== LOS1 Elongation factor 2, Arabidopsis thaliana ==

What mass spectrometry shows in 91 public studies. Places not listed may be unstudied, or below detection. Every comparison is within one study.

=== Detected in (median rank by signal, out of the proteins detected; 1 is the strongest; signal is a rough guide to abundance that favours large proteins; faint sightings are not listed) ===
- cell suspension culture	no. 4 of 4800 (1 study)
- embryo	no. 7 of 1900 (1 study)
- cultured cells	no. 13 of 3500 (3 studies, 10 to 46)
- leaf epidermis	no. 26 of 3700 (1 study)
- leaf epidermis (Arabidopsis thaliana with Fusarium graminearum)	no. 26 of 3600 (1 study)
- root	no. 32 of 4800 (7 studies, 9 to 470)
- whole plant	no. 41 of 4600 (5 studies, 7 to 480)
- mature pollen	no. 38 of 3700 (1 study)
- seedling	no. 40 of 3800 (21 studies, middle half 20 to 54)
- rosette	no. 33 of 2500 (5 studies, 21 to 60)
- shoot	no. 57 of 4400 (5 studies, 33 to 150)
- leaf	no. 57 of 2100 (17 studies, middle half 39 to 97)
- seedling (Arabidopsis thaliana with Actinacidiphila cocklensis)	no. 73 of 2400 (1 study)
- seedling (Arabidopsis thaliana with Actinacidiphila bryophytorum)	no. 78 of 2400 (1 study)
- dry seed	no. 96 of 2800 (1 study)
- seed	no. 75 of 1400 (3 studies, 36 to 92)
- leaf trichomes	no. 170 of 940 (1 study)
- phyllosphere (Methylobacterium extorquens with Arabidopsis thaliana)	no. 1400 of 2200 (1 study)

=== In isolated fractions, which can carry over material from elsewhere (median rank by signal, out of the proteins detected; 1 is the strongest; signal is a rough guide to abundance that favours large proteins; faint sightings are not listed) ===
- cotyledon, soluble fraction	no. 2 of 1800 (1 study)
- cell suspension culture, soluble fraction	no. 10 of 6000 (1 study)
- inflorescence, nuclei-enriched extract	no. 14 of 3200 (1 study)
- leaf, ammonium sulfate fraction	no. 23 of 1300 (1 study)
- leaf, soluble fraction	no. 35 of 2000 (2 studies, 23 to 47)
- leaf, Golgi apparatus	no. 21 of 730 (1 study)
- hypocotyl, cytosol	no. 50 of 2900 (1 study)
- leaf, membranes	no. 57 of 2000 (2 studies, 53 to 61)
- hypocotyl, membranes	no. 52 of 910 (1 study)
- leaf nuclei, nuclear extract	no. 83 of 1600 (1 study)
- cultured cells, clathrin-coated vesicles	no. 130 of 3400 (1 study)
- leaf, cell wall	no. 110 of 2300 (1 study)
- root, plasma membrane	no. 180 of 4800 (1 study)
- leaf, apoplastic fluid	no. 110 of 1300 (1 study)
- seed, monosomes	no. 260 of 6300 (1 study)
- chloroplasts	no. 170 of 2000 (2 studies, 83 to 260)
- seed, polysomes	no. 290 of 5300 (1 study)
- leaf apoplast, apoplastic fluid	no. 170 of 1400 (2 studies, 150 to 200)
- seedling, heat-stable proteome	no. 160 of 650 (1 study)
- leaf apoplast, apoplastic fluid (Arabidopsis thaliana with Albugo laibachii)	no. 300 of 2000 (1 study)
- leaf apoplast, apoplastic fluid (Arabidopsis thaliana with Albugo candida)	no. 300 of 2000 (1 study)
- rosette, apoplast	no. 240 of 820 (1 study)
- leaf, thylakoid membranes	no. 440 of 2000 (1 study)
- shoot, thylakoids	no. 540 of 2600 (1 study)

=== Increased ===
- G. diazotrophicus PAL5 volatiles (21 days) vs no volatiles — roots of Arabidopsis thaliana seedlings — 3.7× (n=3)
- cold acclimation vs non-acclimated — apoplastic cell wall-associated proteins extracted with CaCl2 from rosettes of Arabidopsis thaliana accession Col-0 — 2× (n=4)

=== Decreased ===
- 72 h vs 48 h after imbibition — seeds of Arabidopsis thaliana Col-0 — 2× (n=3)

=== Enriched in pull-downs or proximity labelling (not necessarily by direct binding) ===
- UV crosslinked vs non-crosslinked oligo(dT) capture — oligo(dT) RNA interactome capture pull-downs from leaves of mature Arabidopsis thaliana Col-0 plants — 3× (n=4)
- TPLATE-SWM-GFP pull-down vs Col-0 control — anti-GFP pull-downs from 4-day-old Arabidopsis thaliana seedlings — 3.1× (n=3)
- 5PCP-InsP5 bead pull-down vs control beads — shoots of 3-week-old Arabidopsis thaliana seedlings — 22× (n=2)
- AtMC3-GFP pull-down vs wild-type (no GFP) pull-down, both well-watered — anti-GFP pull-downs from 3-week-old Arabidopsis thaliana plants — 2.7× (n=4)
- AtMC3-GFP pull-down vs wild-type (no GFP) pull-down, both after water withdrawal for 5 days — anti-GFP pull-downs from 3-week-old Arabidopsis thaliana plants — 2.9× (n=4)

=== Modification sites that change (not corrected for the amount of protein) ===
- K260 ubiquitination (K-ε-GG) (Q9ASR1): dexamethasone (10 µM, 6 h, VND7 induction) vs mock, in VND7-VP16-GR line — 10-day-old Arabidopsis thaliana seedlings — 3.4× higher (n=4)
- K268 ubiquitination (K-ε-GG) (Q9ASR1): dexamethasone (10 µM, 6 h, VND7 induction) vs mock, in VND7-VP16-GR line — 10-day-old Arabidopsis thaliana seedlings — 4.6× lower (n=4)